# Leishmania donovani LDBPK_282360, Ribosomal protein S29, putative

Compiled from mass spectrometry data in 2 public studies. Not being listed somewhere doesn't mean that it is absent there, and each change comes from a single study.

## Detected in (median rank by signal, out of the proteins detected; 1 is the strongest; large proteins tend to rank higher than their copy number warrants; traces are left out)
* cultured cells | #540 of 5800 (2 studies, 220 to 860)

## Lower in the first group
* 24 h putrescine starvation vs putrescine-supplemented 0 h, in Leishmania donovani ornithine decarboxylase deletion (del-odc) promastigotes: 1.3x (n=3)
* 48 h putrescine starvation vs putrescine-supplemented 0 h, in Leishmania donovani ornithine decarboxylase deletion (del-odc) promastigotes: 1.9x (n=3)